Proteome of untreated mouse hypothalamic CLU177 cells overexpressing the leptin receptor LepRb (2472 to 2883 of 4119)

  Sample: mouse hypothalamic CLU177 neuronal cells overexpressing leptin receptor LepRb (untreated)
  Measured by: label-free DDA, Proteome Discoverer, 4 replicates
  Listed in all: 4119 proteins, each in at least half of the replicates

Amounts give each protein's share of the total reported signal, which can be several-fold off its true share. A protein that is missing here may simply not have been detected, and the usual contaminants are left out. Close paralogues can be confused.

2472. Pfkm [P47857]	21 ppm
2473. Kri1 [Q8VDQ9]	21 ppm
2474. Gtf2b [P62915]	21 ppm
2475. Glyr1 [Q922P9]	21 ppm
2476. Rnf20 [Q5DTM8]	21 ppm
2477. Las1l [A2BE28]	21 ppm
2478. Chmp3 [Q9CQ10]	21 ppm
2479. Inppl1 [Q6P549]	21 ppm
2480. Mrps26 [Q80ZS3]	21 ppm
2481. Agfg1 [Q8K2K6]	21 ppm
2482. Abhd12 [Q99LR1]	21 ppm
2483. Toe1 [Q9D2E2]	21 ppm
2484. Glrx [Q9QUH0]	21 ppm
2485. Wdr4 [Q9EP82]	21 ppm
2486. Klc2 [O88448]	21 ppm
2487. Mlkl [Q9D2Y4]	21 ppm
2488. Itpr3 [P70227]	21 ppm
2489. Psmf1 [Q8BHL8]	21 ppm
2490. Ablim1 [Q8K4G5]	21 ppm
2491. Sdc4 [O35988]	21 ppm
2492. Thyn1 [Q91YJ3]	21 ppm
2493. Lnpk [Q7TQ95]	21 ppm
2494. Nmral1 [Q8K2T1]	21 ppm
2495. Brox [Q8K2Q7]	21 ppm
2496. Ddx49 [Q4FZF3]	21 ppm
2497. Slain2 [Q8CI08]	21 ppm
2498. Jmjd6 [Q9ERI5]	21 ppm
2499. Trmt10c [Q3UFY8]	21 ppm
2500. Chmp2b [Q8BJF9]	21 ppm
2501. Cdc23 [Q8BGZ4]	21 ppm
2502. Pclaf [Q9CQX4]	21 ppm
2503. Sh3bp1 [P55194]	21 ppm
2504. Slc5a3 [Q9JKZ2]	21 ppm
2505. Hibch [Q8QZS1]	21 ppm
2506. Atl2 [Q6PA06]	21 ppm
2507. Ap2s1 [P62743]	21 ppm
2508. Trmt112 [Q9DCG9]	21 ppm
2509. Exosc8 [Q9D753]	21 ppm
2510. Ncapg2 [Q6DFV1]	21 ppm
2511. Polr1b [P70700]	21 ppm
2512. Camk2g [Q923T9]	21 ppm
2513. Sdhc [Q9CZB0]	21 ppm
2514. Rpia [P47968]	21 ppm
2515. Ptpn12 [P35831]	21 ppm
2516. Timeless [Q9R1X4]	20 ppm
2517. Itgb5 [O70309]	20 ppm
2518. Prkra [Q9WTX2]	20 ppm
2519. Ncapd3 [Q6ZQK0]	20 ppm
2520. Tor2a [Q8R1J9]	20 ppm
2521. Urb1 [Q571H0]	20 ppm
2522. Nfs1 [Q9Z1J3]	20 ppm
2523. Mrpl38 [Q8K2M0]	20 ppm
2524. Wasl [Q91YD9]	20 ppm
2525. Yrdc [Q3U5F4]	20 ppm
2526. Slc25a13 [Q9QXX4]	20 ppm
2527. Hypk [Q9CR41]	20 ppm
2528. Dck [P43346]	20 ppm
2529. Src [P05480]	20 ppm
2530. Rab23 [P35288]	20 ppm
2531. Tmem30a [Q8VEK0]	20 ppm
2532. Preb [Q9WUQ2]	20 ppm
2533. Arl2 [Q9D0J4]	20 ppm
2534. Hibadh [Q99L13]	20 ppm
2535. Scamp2 [Q9ERN0]	20 ppm
2536. Ogfod1 [Q3U0K8]	20 ppm
2537. Ubl7 [Q91W67]	20 ppm
2538. Rad23a [P54726]	20 ppm
2539. Ube2s [Q921J4]	20 ppm
2540. Pcid2 [Q8BFV2]	20 ppm
2541. Unc45a [Q99KD5]	19 ppm
2542. Pon2 [Q62086]	19 ppm
2543. Znf638 [Q61464]	19 ppm
2544. Diaph2 [O70566]	19 ppm
2545. Nuf2 [Q99P69]	19 ppm
2546. Aak1 [Q3UHJ0]	19 ppm
2547. Cnot9 [Q9JKY0]	19 ppm
2548. Pum2 [Q80U58]	19 ppm
2549. Micall2 [Q3TN34]	19 ppm
2550. Slc1a5 [P51912]	19 ppm
2551. Slc23a2 [Q9EPR4]	19 ppm
2552. Celf2 [Q9Z0H4]	19 ppm
2553. Bcat2 [O35855]	19 ppm
2554. Pea15 [Q62048]	19 ppm
2555. Dhrs1 [Q99L04]	19 ppm
2556. Mettl1 [Q9Z120]	19 ppm
2557. Sbno1 [Q689Z5]	19 ppm
2558. Lrrc58 [Q3UGP9]	19 ppm
2559. Nfix [P70257]	19 ppm
2560. Clcc1 [Q99LI2]	19 ppm
2561. Zc3h14 [Q8BJ05]	19 ppm
2562. Bles03 [Q8VD62]	19 ppm
2563. Gmppb [Q8BTZ7]	19 ppm
2564. Lztfl1 [Q9JHQ5]	19 ppm
2565. Slc4a7 [Q8BTY2]	19 ppm
2566. Cmtr1 [Q9DBC3]	19 ppm
2567. Pik3r1 [P26450]	19 ppm
2568. Dbr1 [Q923B1]	19 ppm
2569. Gpd1l [Q3ULJ0]	18 ppm
2570. Cc2d1a [Q8K1A6]	18 ppm
2571. Alkbh3 [Q8K1E6]	18 ppm
2572. Ppwd1 [Q8CEC6]	18 ppm
2573. Cul4a [Q3TCH7]	18 ppm
2574. Cdc42ep1 [Q91W92]	18 ppm
2575. Llgl1 [Q80Y17]	18 ppm
2576. Tbl2 [Q9R099]	18 ppm
2577. Cyb5r1 [Q9DB73]	18 ppm
2578. Naxd [Q9CZ42]	18 ppm
2579. Atp6v1g1 [Q9CR51]	18 ppm
2580. Cdh4 [P39038]	18 ppm
2581. Spats2 [Q8K1N4]	18 ppm
2582. Atg5 [Q99J83]	18 ppm
2583. Poldip2 [Q91VA6]	18 ppm
2584. Parp3 [Q3ULW8]	18 ppm
2585. Strn4 [P58404]	18 ppm
2586. Adi1 [Q99JT9]	18 ppm
2587. Cnot7 [Q60809]	18 ppm
2588. Tex10 [Q3URQ0]	18 ppm
2589. Gng10 [Q9CXP8]	18 ppm
2590. Vamp7 [P70280]	18 ppm
2591. Septin6 [Q9R1T4]	18 ppm
2592. Mrpl9 [Q99N94]	18 ppm
2593. Snx18 [Q91ZR2]	18 ppm
2594. Lep [P41160]	18 ppm
2595. Stx7 [O70439]	18 ppm
2596. Ccdc6 [D3YZP9]	18 ppm
2597. Atp6v1h [Q8BVE3]	18 ppm
2598. Msln [Q61468]	18 ppm
2599. Pfdn2 [O70591]	18 ppm
2600. Dennd10 [Q9D8N2]	18 ppm
2601. Ccdc25 [Q78PG9]	18 ppm
2602. Tmem167a [Q9CR64]	18 ppm
2603. Scamp3 [O35609]	18 ppm
2604. Phldb2 [Q8K1N2]	18 ppm
2605. Slx9 [P58468]	18 ppm
2606. Pigt [Q8BXQ2]	18 ppm
2607. Fkbp1a [P26883]	18 ppm
2608. Zfp36l2 [P23949]	18 ppm
2609. Rmdn3 [Q3UJU9]	18 ppm
2610. Nle1 [Q8VEJ4]	18 ppm
2611. Ada [P03958]	18 ppm
2612. Tsen34 [Q8BMZ5]	18 ppm
2613. Ndufb3 [Q9CQZ6]	18 ppm
2614. Ppp1r13l [Q5I1X5]	18 ppm
2615. Vps26b [Q8C0E2]	18 ppm
2616. Mmtag2 [Q99LX5]	18 ppm
2617. Spag9 [Q58A65]	17 ppm
2618. Slirp [Q9D8T7]	17 ppm
2619. Msh3 [P13705]	17 ppm
2620. Kdm1a [Q6ZQ88]	17 ppm
2621. Gpc1 [Q9QZF2]	17 ppm
2622. Mvb12a [Q78HU3]	17 ppm
2623. Fhl3 [Q9R059]	17 ppm
2624. Lgmn [O89017]	17 ppm
2625. Stat5b [P42232]	17 ppm
2626. Smap1 [Q91VZ6]	17 ppm
2627. Rnaseh2a [Q9CWY8]	17 ppm
2628. Ppie [Q9QZH3]	17 ppm
2629. Med14 [A2ABV5]	17 ppm
2630. Eri1 [Q7TMF2]	17 ppm
2631. Stat1 [P42225]	17 ppm
2632. Riox2 [Q8CD15]	17 ppm
2633. Ranbp6 [Q8BIV3]	17 ppm
2634. Yipf5 [Q9EQQ2]	17 ppm
2635. Ndufab1 [Q9CR21]	17 ppm
2636. Cmss1 [Q9CZT6]	17 ppm
2637. Hmmr [Q00547]	17 ppm
2638. Nelfcd [Q922L6]	17 ppm
2639. Prune1 [Q8BIW1]	17 ppm
2640. Elp3 [Q9CZX0]	17 ppm
2641. Ints14 [Q8R3P6]	17 ppm
2642. Synj2bp [Q9D6K5]	17 ppm
2643. Zc3h4 [Q6ZPZ3]	17 ppm
2644. Ndufs4 [Q9CXZ1]	17 ppm
2645. Polr2l [P62876]	17 ppm
2646. Mapkapk2 [P49138]	17 ppm
2647. Scd2 [P13011]	17 ppm
2648. Poglut2 [Q9JHP7]	17 ppm
2649. Pum1 [Q80U78]	17 ppm
2650. Hagh [Q99KB8]	17 ppm
2651. Gba1 [P17439]	17 ppm
2652. Dcun1d1 [Q9QZ73]	17 ppm
2653. Herc4 [Q6PAV2]	17 ppm
2654. Trmt1 [Q3TX08]	17 ppm
2655. Tatdn1 [Q6P8M1]	17 ppm
2656. Tm9sf1 [Q9DBU0]	17 ppm
2657. Ints10 [Q8K2A7]	17 ppm
2658. Kat7 [Q5SVQ0]	17 ppm
2659. Pno1 [Q9CPS7]	17 ppm
2660. Mrpl4 [Q9DCU6]	17 ppm
2661. Trmt6 [Q8CE96]	17 ppm
2662. Ngdn [Q9DB96]	17 ppm
2663. Arhgef1 [Q61210]	17 ppm
2664. Erap1 [Q9EQH2]	17 ppm
2665. Lrch3 [Q8BVU0]	17 ppm
2666. Arfgap1 [Q9EPJ9]	17 ppm
2667. Micos10 [Q7TNS2]	16 ppm
2668. Ddr2 [Q62371]	16 ppm
2669. Rnf114 [Q9ET26]	16 ppm
2670. Noc3l [Q8VI84]	16 ppm
2671. Apip [Q9WVQ5]	16 ppm
2672. Prrc1 [Q3UPH1]	16 ppm
2673. Trmt61a [Q80XC2]	16 ppm
2674. Mrps30 [Q9D0G0]	16 ppm
2675. Wdr70 [Q3TWF6]	16 ppm
2676. Smpd4 [Q6ZPR5]	16 ppm
2677. Sumo3 [Q9Z172]	16 ppm
2678. Emc4 [Q9CZX9]	16 ppm
2679. Ptges2 [Q8BWM0]	16 ppm
2680. Ascc3 [E9PZJ8]	16 ppm
2681. Slc7a6os [Q7TPE5]	16 ppm
2682. Lamtor1 [Q9CQ22]	16 ppm
2683. Tom1l2 [Q5SRX1]	16 ppm
2684. Med30 [Q9CQI9]	16 ppm
2685. Imp3 [Q921Y2]	16 ppm
2686. Rnaseh2b [Q80ZV0]	16 ppm
2687. Trip12 [G5E870]	16 ppm
2688. Notch2 [O35516]	16 ppm
2689. Ndufs5 [Q99LY9]	16 ppm
2690. Tbl1x [Q9QXE7]	16 ppm
2691. Sod1 [P08228]	16 ppm
2692. Pla2g15 [Q8VEB4]	16 ppm
2693. Ssbp1 [Q9CYR0]	16 ppm
2694. Stk3 [Q9JI10]	16 ppm
2695. Gpx1 [P11352]	16 ppm
2696. Usp24 [B1AY13]	16 ppm
2697. Eif4e2 [Q8BMB3]	16 ppm
2698. Sntb2 [Q61235]	16 ppm
2699. Ctr9 [Q62018]	16 ppm
2700. Mrpl48 [Q8JZS9]	16 ppm
2701. Commd2 [Q8BXC6]	16 ppm
2702. Nfu1 [Q9QZ23]	16 ppm
2703. Abracl [Q4KML4]	16 ppm
2704. Haus7 [Q8BKT8]	16 ppm
2705. IntS13 [Q8QZV7]	16 ppm
2706. Hmga2 [P52927]	16 ppm
2707. Scamp1 [Q8K021]	16 ppm
2708. Diaph3 [Q9Z207]	16 ppm
2709. Sptlc2 [P97363]	16 ppm
2710. Golt1b [Q9CR60]	16 ppm
2711. Ccdc50 [Q810U5]	16 ppm
2712. Shcbp1 [Q9Z179]	16 ppm
2713. Prp4k [Q61136]	16 ppm
2714. Kti12 [Q9D1R2]	16 ppm
2715. Pak1 [O88643]	16 ppm
2716. Lig3 [P97386]	16 ppm
2717. Ntmt1 [Q8R2U4]	16 ppm
2718. Mindy3 [Q9CV28]	15 ppm
2719. Ttc4 [Q8R3H9]	15 ppm
2720. Tom1 [O88746]	15 ppm
2721. Utp11 [Q9CZJ1]	15 ppm
2722. Rcor1 [Q8CFE3]	15 ppm
2723. Gmpr2 [Q99L27]	15 ppm
2724. Rabgap1 [A2AWA9]	15 ppm
2725. Phf5a [P83870]	15 ppm
2726. Prpsap2 [Q8R574]	15 ppm
2727. Dock11 [A2AF47]	15 ppm
2728. Mtarc2 [Q922Q1]	15 ppm
2729. Il6st [Q00560]	15 ppm
2730. Bccip [Q9CWI3]	15 ppm
2731. Tmed1 [Q3V009]	15 ppm
2732. Ezh2 [Q61188]	15 ppm
2733. Nosip [Q9D6T0]	15 ppm
2734. Sdad1 [Q80UZ2]	15 ppm
2735. Pdk3 [Q922H2]	15 ppm
2736. Mrps18b [Q99N84]	15 ppm
2737. Tmem165 [P52875]	15 ppm
2738. Yes1 [Q04736]	15 ppm
2739. Plxna1 [P70206]	15 ppm
2740. Upf2 [A2AT37]	15 ppm
2741. Ddhd2 [Q80Y98]	15 ppm
2742. Nutf2 [P61971]	15 ppm
2743. Eng [Q63961]	15 ppm
2744. Ttk [P35761]	15 ppm
2745. Tubb2b [Q9CWF2]	15 ppm
2746. Bag1 [Q60739]	15 ppm
2747. Tmem119 [Q8R138]	15 ppm
2748. Rab3gap1 [Q80UJ7]	15 ppm
2749. Acbd5 [Q5XG73]	15 ppm
2750. Ndufb9 [Q9CQJ8]	15 ppm
2751. Trappc11 [B2RXC1]	15 ppm
2752. Vps52 [Q8C754]	15 ppm
2753. Mrpl11 [Q9CQF0]	15 ppm
2754. Epm2aip1 [Q8VEH5]	15 ppm
2755. Golph3 [Q9CRA5]	15 ppm
2756. Kctd5 [Q8VC57]	15 ppm
2757. Ctbp2 [P56546]	15 ppm
2758. Brd4 [Q9ESU6]	15 ppm
2759. Nt5c [Q9JM14]	15 ppm
2760. Znf593 [Q9DB42]	15 ppm
2761. Gnpnat1 [Q9JK38]	15 ppm
2762. Senp3 [Q9EP97]	15 ppm
2763. Plaur [P35456]	15 ppm
2764. Arhgap17 [Q3UIA2]	15 ppm
2765. Ldah [Q8BVA5]	15 ppm
2766. Tjap1 [Q9DCD5]	15 ppm
2767. Tnfaip8 [Q921Z5]	15 ppm
2768. Ube2a [Q9Z255]	15 ppm
2769. Map4k5 [Q8BPM2]	15 ppm
2770. Nol12 [Q8BG17]	15 ppm
2771. Rps19bp1 [Q8C6B9]	15 ppm
2772. Gins3 [Q9CY94]	14 ppm
2773. Plpp1 [Q61469]	14 ppm
2774. Eps8 [Q08509]	14 ppm
2775. Tmem263 [Q9DAM7]	14 ppm
2776. Leo1 [Q5XJE5]	14 ppm
2777. Ppm1a [P49443]	14 ppm
2778. Med4 [Q9CQA5]	14 ppm
2779. Fntb [Q8K2I1]	14 ppm
2780. Rrp1b [Q91YK2]	14 ppm
2781. Wdr18 [Q4VBE8]	14 ppm
2782. Sigmar1 [O55242]	14 ppm
2783. Mospd2 [Q9CWP6]	14 ppm
2784. Mgat1 [P27808]	14 ppm
2785. Xdh [Q00519]	14 ppm
2786. Tab1 [Q8CF89]	14 ppm
2787. Thada [A8C756]	14 ppm
2788. Cbr2 [P08074]	14 ppm
2789. Erlin1 [Q91X78]	14 ppm
2790. Ppp6c [Q9CQR6]	14 ppm
2791. Ascc2 [Q91WR3]	14 ppm
2792. Tcf25 [Q8R3L2]	14 ppm
2793. Exosc2 [Q8VBV3]	14 ppm
2794. Fam210a [Q8BGY7]	14 ppm
2795. Nelfa [Q8BG30]	14 ppm
2796. Rcn3 [Q8BH97]	14 ppm
2797. Ppp1r10 [Q80W00]	14 ppm
2798. Rbm34 [Q8C5L7]	14 ppm
2799. Clasp2 [Q8BRT1]	14 ppm
2800. Paxbp1 [P58501]	14 ppm
2801. Ndufs7 [Q9DC70]	14 ppm
2802. Uba5 [Q8VE47]	14 ppm
2803. Tsr2 [Q8C8T8]	14 ppm
2804. Mrps16 [Q9CPX7]	14 ppm
2805. Fam107b [Q3TGF2]	14 ppm
2806. Hddc2 [Q3SXD3]	14 ppm
2807. Cdk9 [Q99J95]	14 ppm
2808. Bicd1 [Q8BR07]	14 ppm
2809. Cds2 [Q99L43]	14 ppm
2810. Fez2 [Q6TYB5]	14 ppm
2811. Ccdc93 [Q7TQK5]	14 ppm
2812. Pip4k2b [Q80XI4]	14 ppm
2813. Babam1 [Q3UI43]	14 ppm
2814. Minpp1 [Q9Z2L6]	14 ppm
2815. Cbl [P22682]	14 ppm
2816. Arfgap3 [Q9D8S3]	14 ppm
2817. Wdr33 [Q8K4P0]	14 ppm
2818. Itsn2 [Q9Z0R6]	14 ppm
2819. Rdh11 [Q9QYF1]	14 ppm
2820. Cd81 [P35762]	14 ppm
2821. Itsn1 [Q9Z0R4]	14 ppm
2822. Epb41l1 [Q9Z2H5]	14 ppm
2823. Timp1 [P12032]	14 ppm
2824. Ctps2 [P70303]	14 ppm
2825. Kcmf1 [Q80UY2]	14 ppm
2826. Ranbp9 [P69566]	14 ppm
2827. Atp6v1d [P57746]	14 ppm
2828. Mrpl15 [Q9CPR5]	14 ppm
2829. Casc3 [Q8K3W3]	14 ppm
2830. Mrpl45 [Q9D0Q7]	14 ppm
2831. Chd1 [P40201]	14 ppm
2832. Gpkow [Q56A08]	14 ppm
2833. Zwilch [Q8R060]	14 ppm
2834. Utp3 [Q9JI13]	14 ppm
2835. Trappc5 [Q9CQA1]	13 ppm
2836. Ppp4r3b [Q922R5]	13 ppm
2837. Necap2 [Q9D1J1]	13 ppm
2838. Timm23 [Q9WTQ8]	13 ppm
2839. Sil1 [Q9EPK6]	13 ppm
2840. Agk [Q9ESW4]	13 ppm
2841. Szrd1 [Q6NXN1]	13 ppm
2842. Thoc3 [Q8VE80]	13 ppm
2843. Triobp [Q99KW3]	13 ppm
2844. Usp47 [Q8BY87]	13 ppm
2845. Ccdc12 [Q8R344]	13 ppm
2846. Cuedc2 [Q9CXX9]	13 ppm
2847. Ndufb8 [Q9D6J5]	13 ppm
2848. Mettl13 [Q91YR5]	13 ppm
2849. Nudt5 [Q9JKX6]	13 ppm
2850. Dennd4c [A6H8H2]	13 ppm
2851. Elp6 [Q8BK75]	13 ppm
2852. Ppp6r1 [Q7TSI3]	13 ppm
2853. Wdr74 [Q8VCG3]	13 ppm
2854. Eed [Q921E6]	13 ppm
2855. Dnaaf5 [B9EJR8]	13 ppm
2856. Phip [Q8VDD9]	13 ppm
2857. Tmx2 [Q9D710]	13 ppm
2858. Washc4 [Q3UMB9]	13 ppm
2859. Cops7b [Q8BV13]	13 ppm
2860. Dnajc21 [E9Q8D0]	13 ppm
2861. Map2 [P20357]	13 ppm
2862. Rbms1 [Q91W59]	13 ppm
2863. Shc1 [P98083]	13 ppm
2864. Prkaca [P05132]	13 ppm
2865. Mapre2 [Q8R001]	13 ppm
2866. Pi4k2a [Q2TBE6]	13 ppm
2867. Gins1 [Q9CZ15]	13 ppm
2868. Ctsz [Q9WUU7]	13 ppm
2869. Agfg2 [Q80WC7]	13 ppm
2870. Rpa3 [Q9CQ71]	13 ppm
2871. Mrpl28 [Q9D1B9]	13 ppm
2872. Slc27a4 [Q91VE0]	13 ppm
2873. Fbxl15 [Q91W61]	13 ppm
2874. Cst3 [P21460]	13 ppm
2875. Erbin [Q80TH2]	13 ppm
2876. Pacsin3 [Q99JB8]	13 ppm
2877. Cd47 [Q61735]	13 ppm
2878. Poglut1 [Q8BYB9]	13 ppm
2879. Tgfb1i1 [Q62219]	13 ppm
2880. Jup [Q02257]	13 ppm
2881. Armc10 [Q9D0L7]	13 ppm
2882. Cnot3 [Q8K0V4]	13 ppm
2883. Psmg3 [Q9CZH3]	13 ppm